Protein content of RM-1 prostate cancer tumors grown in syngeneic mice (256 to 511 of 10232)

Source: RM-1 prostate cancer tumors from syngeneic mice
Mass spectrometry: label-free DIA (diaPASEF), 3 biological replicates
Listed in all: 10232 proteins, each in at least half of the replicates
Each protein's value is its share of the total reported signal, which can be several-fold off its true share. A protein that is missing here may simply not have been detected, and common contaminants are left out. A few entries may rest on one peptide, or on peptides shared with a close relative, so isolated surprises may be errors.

| Rank | Gene | Protein id | Name | Amount (%) |
| --- | --- | --- | --- | --- |
| 256 | Psma7 | Q9Z2U0 | Proteasome subunit alpha type-7 | 0.077 |
| 257 | Rhoc | Q62159 | Rho-related GTP-binding protein RhoC | 0.077 |
| 258 | Rpl10a | P53026 | Large ribosomal subunit protein uL1 | 0.077 |
| 259 | Igf2r | Q07113 | Cation-independent mannose-6-phosphate receptor | 0.077 |
| 260 | Gsn | P13020 | Gelsolin | 0.076 |
| 261 | Cyc1 | Q9D0M3 | Cytochrome c1, heme protein, mitochondrial | 0.075 |
| 262 | Hint1 | P70349 | Adenosine 5'-monophosphoramidase HINT1 | 0.075 |
| 263 | Tardbp | Q921F2 | TAR DNA-binding protein 43 | 0.075 |
| 264 | Nap1l1 | P28656 | Nucleosome assembly protein 1-like 1 | 0.075 |
| 265 | Dad1 | P61804 | Dolichyl-diphosphooligosaccharide--protein glycosyltransferase subunit DAD1 | 0.074 |
| 266 | Hnrnpa0 | Q9CX86 | Heterogeneous nuclear ribonucleoprotein A0 | 0.074 |
| 267 | Pdia4 | P08003 | Protein disulfide-isomerase A4 | 0.074 |
| 268 | Atp5me | Q06185 | ATP synthase F(0) complex subunit e, mitochondrial | 0.074 |
| 269 | Cct6a | P80317 | T-complex protein 1 subunit zeta | 0.074 |
| 270 | Prdx2 | Q61171 | Peroxiredoxin-2 | 0.074 |
| 271 | Nemf | Q8CCP0 | Ribosome quality control complex subunit NEMF | 0.074 |
| 272 | Ahcy | P50247 | Adenosylhomocysteinase | 0.073 |
| 273 | Cct7 | P80313 | T-complex protein 1 subunit eta | 0.073 |
| 274 | Rab5c | P35278 | Ras-related protein Rab-5C | 0.073 |
| 275 | Ssr4 | Q62186 | Translocon-associated protein subunit delta | 0.072 |
| 276 | Tapbp | Q9R233 | Tapasin | 0.072 |
| 277 | Khsrp | Q3U0V1 | Far upstream element-binding protein 2 | 0.072 |
| 278 | Ppp1cc | P63087 | Serine/threonine-protein phosphatase PP1-gamma catalytic subunit | 0.072 |
| 279 | Ctsb | P10605 | Cathepsin B | 0.071 |
| 280 | Eef1b | O70251 | Elongation factor 1-beta | 0.071 |
| 281 | Sting1 | Q3TBT3 | Stimulator of interferon genes protein | 0.071 |
| 282 | Rpl37a | P61514 | Large ribosomal subunit protein eL43 | 0.071 |
| 283 | Nono | Q99K48 | Non-POU domain-containing octamer-binding protein | 0.071 |
| 284 | C1qbp | O35658 | Complement component 1 Q subcomponent-binding protein, mitochondrial | 0.071 |
| 285 | Fkbp1a | P26883 | Peptidyl-prolyl cis-trans isomerase FKBP1A | 0.071 |
| 286 | Sf3b3 | Q921M3 | Splicing factor 3B subunit 3 | 0.07 |
| 287 | Rab2a | P53994 | Ras-related protein Rab-2A | 0.07 |
| 288 | Rps20 | P60867 | Small ribosomal subunit protein uS10 | 0.07 |
| 289 | Rps11 | P62281 | Small ribosomal subunit protein uS17 | 0.069 |
| 290 | Ftl1 | P29391 | Ferritin light chain 1 | 0.069 |
| 291 | Bsg | P18572 | Basigin | 0.069 |
| 292 | Trim28 | Q62318 | Transcription intermediary factor 1-beta | 0.069 |
| 293 | Rbbp4 | Q60972 | Histone-binding protein RBBP4 | 0.069 |
| 294 | Ak2 | Q9WTP6 | Adenylate kinase 2, mitochondrial | 0.069 |
| 295 | Idh2 | P54071 | Isocitrate dehydrogenase [NADP], mitochondrial | 0.068 |
| 296 | Atp2a1 | Q8R429 | Sarcoplasmic/endoplasmic reticulum calcium ATPase 1 | 0.068 |
| 297 | Serpina3n | Q91WP6 | Serine protease inhibitor A3N | 0.068 |
| 298 | Nop56 | Q9D6Z1 | Nucleolar protein 56 | 0.068 |
| 299 | Pa2g4 | P50580 | Proliferation-associated protein 2G4 | 0.068 |
| 300 | Cct4 | P80315 | T-complex protein 1 subunit delta | 0.068 |
| 301 | Anxa4 | P97429 | Annexin A4 | 0.068 |
| 302 | Snrpd3 | P62320 | Small nuclear ribonucleoprotein Sm D3 | 0.068 |
| 303 | Sf3b1 | Q99NB9 | Splicing factor 3B subunit 1 | 0.067 |
| 304 | Atp5pb | Q9CQQ7 | ATP synthase peripheral stalk subunit b, mitochondrial | 0.067 |
| 305 | Etfb | Q9DCW4 | Electron transfer flavoprotein subunit beta | 0.066 |
| 306 | Hsd17b10 | O08756 | 3-hydroxyacyl-CoA dehydrogenase type-2 | 0.066 |
| 307 | Myh10 | Q61879 | Myosin-10 | 0.066 |
| 308 | Fkbp10 | Q61576 | Peptidyl-prolyl cis-trans isomerase FKBP10 | 0.066 |
| 309 | Snrpd2 | P62317 | Small nuclear ribonucleoprotein Sm D2 | 0.066 |
| 310 | Nme1 | P15532 | Nucleoside diphosphate kinase A | 0.066 |
| 311 | Alyref | O08583 | THO complex subunit 4 | 0.066 |
| 312 | Srsf6 | Q3TWW8 | Serine/arginine-rich splicing factor 6 | 0.065 |
| 313 | Vars1 | Q9Z1Q9 | Valine--tRNA ligase | 0.065 |
| 314 | Rpl24 | Q8BP67 | Large ribosomal subunit protein eL24 | 0.064 |
| 315 | Fga | E9PV24 | Fibrinogen alpha chain | 0.064 |
| 316 | Pcna | P17918 | Proliferating cell nuclear antigen | 0.064 |
| 317 | Ybx3 | Q9JKB3 | Y-box-binding protein 3 | 0.064 |
| 318 | Prkcsh | O08795 | Glucosidase 2 subunit beta | 0.063 |
| 319 | Syncrip | Q7TMK9 | Heterogeneous nuclear ribonucleoprotein Q | 0.063 |
| 320 | Eif4h | Q9WUK2 | Eukaryotic translation initiation factor 4H | 0.063 |
| 321 | Rps17 | P63276 | Small ribosomal subunit protein eS17 | 0.063 |
| 322 | Nid1 | P10493 | Nidogen-1 | 0.063 |
| 323 | Rab1a | P62821 | Ras-related protein Rab-1A | 0.063 |
| 324 | Snd1 | Q78PY7 | Staphylococcal nuclease domain-containing protein 1 | 0.063 |
| 325 | Atp1a1 | Q8VDN2 | Sodium/potassium-transporting ATPase subunit alpha-1 | 0.063 |
| 326 | Rpl35 | Q6ZWV7 | Large ribosomal subunit protein uL29 | 0.062 |
| 327 | Ube2v1 | Q9CZY3 | Ubiquitin-conjugating enzyme E2 variant 1 | 0.062 |
| 328 | Clta | O08585 | Clathrin light chain A | 0.062 |
| 329 | Uqcrc2 | Q9DB77 | Cytochrome b-c1 complex subunit 2, mitochondrial | 0.061 |
| 330 | Kpnb1 | P70168 | Importin subunit beta-1 | 0.061 |
| 331 | Prmt1 | Q9JIF0 | Protein arginine N-methyltransferase 1 | 0.061 |
| 332 | Snrnp70 | Q62376 | U1 small nuclear ribonucleoprotein 70 kDa | 0.061 |
| 333 | Por | P37040 | NADPH--cytochrome P450 reductase | 0.061 |
| 334 | Sod1 | P08228 | Superoxide dismutase [Cu-Zn] | 0.06 |
| 335 | Crmp1 | P97427 | Dihydropyrimidinase-related protein 1 | 0.06 |
| 336 | Cycs | P62897 | Cytochrome c, somatic | 0.059 |
| 337 | Atp5mg | Q9CPQ8 | ATP synthase F(0) complex subunit g, mitochondrial | 0.059 |
| 338 | Atp1a2 | Q6PIE5 | Sodium/potassium-transporting ATPase subunit alpha-2 | 0.059 |
| 339 | Prdx1 | P35700 | Peroxiredoxin-1 | 0.059 |
| 340 | Vdac3 | Q60931 | Non-selective voltage-gated ion channel VDAC3 | 0.059 |
| 341 | Pdha1 | P35486 | Pyruvate dehydrogenase E1 component subunit alpha, somatic form, mitochondrial | 0.058 |
| 342 | Psmd8 | Q9CX56 | 26S proteasome non-ATPase regulatory subunit 8 | 0.058 |
| 343 | Ppid | Q9CR16 | Peptidyl-prolyl cis-trans isomerase D | 0.058 |
| 344 | Uba1 | Q02053 | Ubiquitin-like modifier-activating enzyme 1 | 0.058 |
| 345 | Sfpq | Q8VIJ6 | Splicing factor, proline- and glutamine-rich | 0.058 |
| 346 | Rac1 | P63001 | Ras-related C3 botulinum toxin substrate 1 | 0.057 |
| 347 | Lasp1 | Q61792 | LIM and SH3 domain protein 1 | 0.057 |
| 348 | Sars1 | P26638 | Serine--tRNA ligase, cytoplasmic | 0.057 |
| 349 | Fgb | Q8K0E8 | Fibrinogen beta chain | 0.057 |
| 350 | Sarnp | Q9D1J3 | SAP domain-containing ribonucleoprotein | 0.057 |
| 351 | Vapa | Q9WV55 | Vesicle-associated membrane protein-associated protein A | 0.057 |
| 352 | Dstn | Q9R0P5 | Destrin | 0.056 |
| 353 | Sdha | Q8K2B3 | Succinate dehydrogenase [ubiquinone] flavoprotein subunit, mitochondrial | 0.056 |
| 354 | Lcp1 | Q61233 | Plastin-2 | 0.056 |
| 355 | Nop58 | Q6DFW4 | Nucleolar protein 58 | 0.055 |
| 356 | Nars1 | Q8BP47 | Asparagine--tRNA ligase, cytoplasmic | 0.055 |
| 357 | U2af2 | P26369 | Splicing factor U2AF 65 kDa subunit | 0.055 |
| 358 | Rab11b | P46638 | Ras-related protein Rab-11B | 0.055 |
| 359 | Aco2 | Q99KI0 | Aconitate hydratase, mitochondrial | 0.055 |
| 360 | Raly | Q64012 | RNA-binding protein Raly | 0.054 |
| 361 | Hsd17b12 | O70503 | Very-long-chain 3-oxoacyl-CoA reductase | 0.054 |
| 362 | Septin7 | O55131 | Septin-7 | 0.054 |
| 363 | Ube2n | P61089 | Ubiquitin-conjugating enzyme E2 N | 0.054 |
| 364 | Rbm8a | Q9CWZ3 | RNA-binding protein 8A | 0.054 |
| 365 | Lmnb2 | P21619 | Lamin-B2 | 0.054 |
| 366 | Rnh1 | Q91VI7 | Ribonuclease inhibitor | 0.054 |
| 367 | Gdi2 | Q61598 | Rab GDP dissociation inhibitor beta | 0.054 |
| 368 | Trrap | Q80YV3 | Transformation/transcription domain-associated protein | 0.054 |
| 369 | Cox5a | P12787 | Cytochrome c oxidase subunit 5A, mitochondrial | 0.054 |
| 370 | S100a13 | P97352 | Protein S100-A13 | 0.054 |
| 371 | Ptges3 | Q9R0Q7 | Prostaglandin E synthase 3 | 0.054 |
| 372 | Elob | P62869 | Elongin-B | 0.053 |
| 373 | Ddx3x | Q62167 | ATP-dependent RNA helicase DDX3X | 0.053 |
| 374 | Septin9 | Q80UG5 | Septin-9 | 0.053 |
| 375 | Aprt | P08030 | Adenine phosphoribosyltransferase | 0.053 |
| 376 | Sdhb | Q9CQA3 | Succinate dehydrogenase [ubiquinone] iron-sulfur subunit, mitochondrial | 0.052 |
| 377 | Uqcrfs1 | Q9CR68 | Cytochrome b-c1 complex subunit Rieske, mitochondrial | 0.052 |
| 378 | Idh3a | Q9D6R2 | Isocitrate dehydrogenase [NAD] subunit alpha, mitochondrial | 0.052 |
| 379 | Atp5mf | P56135 | ATP synthase F(0) complex subunit f, mitochondrial | 0.052 |
| 380 | Tln1 | P26039 | Talin-1 | 0.052 |
| 381 | Ilf2 | Q9CXY6 | Interleukin enhancer-binding factor 2 | 0.052 |
| 382 | Calm1/Calm2/Calm3 | P0DP26 | Calmodulin-1 | 0.052 |
| 383 | Lman2 | Q9DBH5 | Vesicular integral-membrane protein VIP36 | 0.052 |
| 384 | Pgd | Q9DCD0 | 6-phosphogluconate dehydrogenase, decarboxylating | 0.051 |
| 385 | Plp2 | Q9R1Q7 | Proteolipid protein 2 | 0.051 |
| 386 | Sec61b | Q9CQS8 | Protein transport protein Sec61 subunit beta | 0.051 |
| 387 | Gstp1 | P19157 | Glutathione S-transferase P 1 | 0.051 |
| 388 | Cct2 | P80314 | T-complex protein 1 subunit beta | 0.051 |
| 389 | Anxa11 | P97384 | Annexin A11 | 0.051 |
| 390 | Gmps | Q3THK7 | GMP synthase [glutamine-hydrolyzing] | 0.051 |
| 391 | Tkt | P40142 | Transketolase | 0.051 |
| 392 | Mthfd1l | Q3V3R1 | Monofunctional C1-tetrahydrofolate synthase, mitochondrial | 0.05 |
| 393 | Rps28 | P62858 | Small ribosomal subunit protein eS28 | 0.05 |
| 394 | Hyou1 | Q9JKR6 | Hypoxia up-regulated protein 1 | 0.05 |
| 395 | Actr2 | P61161 | Actin-related protein 2 | 0.05 |
| 396 | Ruvbl1 | P60122 | RuvB-like 1 | 0.05 |
| 397 | Dpysl2 | O08553 | Dihydropyrimidinase-related protein 2 | 0.05 |
| 398 | Tmed9 | Q99KF1 | Transmembrane emp24 domain-containing protein 9 | 0.05 |
| 399 | Npc2 | Q9Z0J0 | NPC intracellular cholesterol transporter 2 | 0.05 |
| 400 | Shmt2 | Q9CZN7 | Serine hydroxymethyltransferase, mitochondrial | 0.049 |
| 401 | Ppp2cb | P62715 | Serine/threonine-protein phosphatase 2A catalytic subunit beta isoform | 0.049 |
| 402 | Gpx1 | P11352 | Glutathione peroxidase 1 | 0.049 |
| 403 | Sec11a | Q9R0P6 | Signal peptidase complex catalytic subunit SEC11A | 0.049 |
| 404 | Pdlim1 | O70400 | PDZ and LIM domain protein 1 | 0.049 |
| 405 | Prdx6 | O08709 | Peroxiredoxin-6 | 0.049 |
| 406 | Tmpo | Q61029 | Lamina-associated polypeptide 2, isoforms beta/delta/epsilon/gamma | 0.049 |
| 407 | Glud1 | P26443 | Glutamate dehydrogenase 1, mitochondrial | 0.049 |
| 408 | Anxa3 | O35639 | Annexin A3 | 0.049 |
| 409 | Stt3a | P46978 | Dolichyl-diphosphooligosaccharide--protein glycosyltransferase subunit STT3A | 0.048 |
| 410 | Capza1 | P47753 | F-actin-capping protein subunit alpha-1 | 0.048 |
| 411 | Flnb | Q80X90 | Filamin-B | 0.048 |
| 412 | Dlst | Q9D2G2 | Dihydrolipoyllysine-residue succinyltransferase component of 2-oxoglutarate dehydrogenase complex, mitochondrial | 0.048 |
| 413 | Atp2a2 | O55143 | Sarcoplasmic/endoplasmic reticulum calcium ATPase 2 | 0.048 |
| 414 | Erh | P84089 | Enhancer of rudimentary homolog | 0.048 |
| 415 | Nap1l4 | Q78ZA7 | Nucleosome assembly protein 1-like 4 | 0.048 |
| 416 | Cox7a2 | P48771 | Cytochrome c oxidase subunit 7A2, mitochondrial | 0.048 |
| 417 | Hp | Q61646 | Haptoglobin | 0.048 |
| 418 | Etfa | Q99LC5 | Electron transfer flavoprotein subunit alpha, mitochondrial | 0.048 |
| 419 | Spcs2 | Q9CYN2 | Signal peptidase complex subunit 2 | 0.047 |
| 420 | Rpl35a | O55142 | Large ribosomal subunit protein eL33 | 0.047 |
| 421 | Srm | Q64674 | Spermidine synthase | 0.047 |
| 422 | Ckap4 | Q8BMK4 | Cytoskeleton-associated protein 4 | 0.047 |
| 423 | Tbr1 | Q64336 | T-box brain protein 1 | 0.047 |
| 424 | Sptan1 | P16546 | Spectrin alpha chain, non-erythrocytic 1 | 0.047 |
| 425 | Tufm | Q8BFR5 | Elongation factor Tu, mitochondrial | 0.047 |
| 426 | Txndc5 | Q91W90 | Thioredoxin domain-containing protein 5 | 0.047 |
| 427 | Vat1 | Q62465 | Synaptic vesicle membrane protein VAT-1 homolog | 0.047 |
| 428 | Psma6 | Q9QUM9 | Proteasome subunit alpha type-6 | 0.046 |
| 429 | Ssr1 | Q9CY50 | Translocon-associated protein subunit alpha | 0.046 |
| 430 | Ndufs1 | Q91VD9 | NADH-ubiquinone oxidoreductase 75 kDa subunit, mitochondrial | 0.046 |
| 431 | Slc25a13 | Q9QXX4 | Electrogenic aspartate/glutamate antiporter SLC25A13, mitochondrial | 0.046 |
| 432 | Ptbp2 | Q91Z31 | Polypyrimidine tract-binding protein 2 | 0.046 |
| 433 | Dlat | Q8BMF4 | Dihydrolipoyllysine-residue acetyltransferase component of pyruvate dehydrogenase complex, mitochondrial | 0.046 |
| 434 | Ryr1 | E9PZQ0 | Ryanodine receptor 1 | 0.046 |
| 435 | Iqgap1 | Q9JKF1 | Ras GTPase-activating-like protein IQGAP1 | 0.046 |
| 436 | Rsl1d1 | Q8BVY0 | Ribosomal L1 domain-containing protein 1 | 0.046 |
| 437 | Ewsr1 | Q61545 | RNA-binding protein EWS | 0.046 |
| 438 | Hnrnpf | Q9Z2X1 | Heterogeneous nuclear ribonucleoprotein F | 0.045 |
| 439 | G3bp1 | P97855 | Ras GTPase-activating protein-binding protein 1 | 0.045 |
| 440 | Kif21a | Q9QXL2 | Kinesin-like protein KIF21A | 0.045 |
| 441 | Nedd4 | P46935 | E3 ubiquitin-protein ligase NEDD4 | 0.045 |
| 442 | Paics | Q9DCL9 | Bifunctional phosphoribosylaminoimidazole carboxylase/phosphoribosylaminoimidazole succinocarboxamide synthetase | 0.045 |
| 443 | H1-4 | P43274 | Histone H1.4 | 0.045 |
| 444 | Fscn1 | Q61553 | Fascin | 0.045 |
| 445 | Cd44 | P15379 | CD44 antigen | 0.045 |
| 446 | Sgpl1 | Q8R0X7 | Sphingosine-1-phosphate lyase 1 | 0.045 |
| 447 | Pzp | Q61838 | Pregnancy zone protein | 0.045 |
| 448 | Napa | Q9DB05 | Alpha-soluble NSF attachment protein | 0.045 |
| 449 | P4ha1 | Q60715 | Prolyl 4-hydroxylase subunit alpha-1 | 0.045 |
| 450 | C3 | P01027 | Complement C3 | 0.045 |
| 451 | Hnrnpul2 | Q00PI9 | Heterogeneous nuclear ribonucleoprotein U-like protein 2 | 0.044 |
| 452 | Tpm2 | P58774 | Tropomyosin beta chain | 0.044 |
| 453 | Cox5b | P19536 | Cytochrome c oxidase subunit 5B, mitochondrial | 0.044 |
| 454 | Sec61a1 | P61620 | Protein transport protein Sec61 subunit alpha isoform 1 | 0.044 |
| 455 | Prdx3 | P20108 | Thioredoxin-dependent peroxide reductase, mitochondrial | 0.044 |
| 456 | Hadhb | Q99JY0 | Trifunctional enzyme subunit beta, mitochondrial | 0.044 |
| 457 | Tpm1 | P58771 | Tropomyosin alpha-1 chain | 0.044 |
| 458 | Lonp1 | Q8CGK3 | Lon protease homolog, mitochondrial | 0.043 |
| 459 | Atic | Q9CWJ9 | Bifunctional purine biosynthesis protein ATIC | 0.043 |
| 460 | Cyb5b | Q9CQX2 | Cytochrome b5 type B | 0.043 |
| 461 | Ruvbl2 | Q9WTM5 | RuvB-like 2 | 0.043 |
| 462 | Prpf8 | Q99PV0 | Pre-mRNA-processing-splicing factor 8 | 0.043 |
| 463 | Rab6a | P35279 | Ras-related protein Rab-6A | 0.043 |
| 464 | Cap1 | P40124 | Adenylyl cyclase-associated protein 1 | 0.043 |
| 465 | Tpt1 | P63028 | Translationally-controlled tumor protein | 0.043 |
| 466 | Psmd11 | Q8BG32 | 26S proteasome non-ATPase regulatory subunit 11 | 0.043 |
| 467 | Srsf2 | Q62093 | Serine/arginine-rich splicing factor 2 | 0.042 |
| 468 | Arhgdib | Q61599 | Rho GDP-dissociation inhibitor 2 | 0.042 |
| 469 | Snrpe | P62305 | Small nuclear ribonucleoprotein E | 0.042 |
| 470 | Ddx21 | Q9JIK5 | Nucleolar RNA helicase 2 | 0.042 |
| 471 | Tent4b | Q68ED3 | Terminal nucleotidyltransferase 4B | 0.042 |
| 472 | Tmx1 | Q8VBT0 | Thioredoxin-related transmembrane protein 1 | 0.042 |
| 473 | Prpf19 | Q99KP6 | Pre-mRNA-processing factor 19 | 0.042 |
| 474 | Psma4 | Q9R1P0 | Proteasome subunit alpha type-4 | 0.042 |
| 475 | Tubb6 | Q922F4 | Tubulin beta-6 chain | 0.042 |
| 476 | Gnb2 | P62880 | Guanine nucleotide-binding protein G(I)/G(S)/G(T) subunit beta-2 | 0.042 |
| 477 | Serbp1 | Q9CY58 | SERPINE1 mRNA-binding protein 1 | 0.042 |
| 478 | Mvp | Q9EQK5 | Major vault protein | 0.042 |
| 479 | Eif6 | O55135 | Eukaryotic translation initiation factor 6 | 0.042 |
| 480 | Slc3a2 | P10852 | Amino acid transporter heavy chain SLC3A2 | 0.042 |
| 481 | Mlec | Q6ZQI3 | Malectin | 0.041 |
| 482 | Psmb4 | P99026 | Proteasome subunit beta type-4 | 0.041 |
| 483 | Sec22b | O08547 | Vesicle-trafficking protein SEC22b | 0.041 |
| 484 | Nup85 | Q8R480 | Nuclear pore complex protein Nup85 | 0.041 |
| 485 | Psmc3 | O88685 | 26S proteasome regulatory subunit 6A | 0.041 |
| 486 | Lamc1 | P02468 | Laminin subunit gamma-1 | 0.041 |
| 487 | Snrpa | Q62189 | U1 small nuclear ribonucleoprotein A | 0.041 |
| 488 | Vcl | Q64727 | Vinculin | 0.04 |
| 489 | Capza2 | P47754 | F-actin-capping protein subunit alpha-2 | 0.04 |
| 490 | Eif1a | Q60872 | Eukaryotic translation initiation factor 1A | 0.04 |
| 491 | Khdrbs1 | Q60749 | KH domain-containing, RNA-binding, signal transduction-associated protein 1 | 0.04 |
| 492 | Fgg | Q8VCM7 | Fibrinogen gamma chain | 0.04 |
| 493 | Ina | P46660 | Alpha-internexin | 0.04 |
| 494 | Sfxn3 | Q91V61 | Sideroflexin-3 | 0.04 |
| 495 | Acads | Q07417 | Short-chain specific acyl-CoA dehydrogenase, mitochondrial | 0.04 |
| 496 | Ipo4 | Q8VI75 | Importin-4 | 0.04 |
| 497 | Sh3bgrl3 | Q91VW3 | SH3 domain-binding glutamic acid-rich-like protein 3 | 0.039 |
| 498 | Lman1 | Q9D0F3 | Protein ERGIC-53 | 0.039 |
| 499 | Fh | P97807 | Fumarate hydratase, mitochondrial | 0.039 |
| 500 | Cct5 | P80316 | T-complex protein 1 subunit epsilon | 0.039 |
| 501 | Slc2a1 | P17809 | Solute carrier family 2, facilitated glucose transporter member 1 | 0.039 |
| 502 | Capn2 | O08529 | Calpain-2 catalytic subunit | 0.039 |
| 503 | Eif3c | Q8R1B4 | Eukaryotic translation initiation factor 3 subunit C | 0.039 |
| 504 | Rcn1 | Q05186 | Reticulocalbin-1 | 0.039 |
| 505 | Prph | P15331 | Peripherin | 0.039 |
| 506 | Ndufs2 | Q91WD5 | NADH dehydrogenase [ubiquinone] iron-sulfur protein 2, mitochondrial | 0.038 |
| 507 | Dars1 | Q922B2 | Aspartate--tRNA ligase, cytoplasmic | 0.038 |
| 508 | Arpc2 | Q9CVB6 | Actin-related protein 2/3 complex subunit 2 | 0.038 |
| 509 | Dld | O08749 | Dihydrolipoyl dehydrogenase, mitochondrial | 0.038 |
| 510 | Ranbp1 | P34022 | Ran-specific GTPase-activating protein | 0.038 |
| 511 | Matr3 | Q8K310 | Matrin-3 | 0.038 |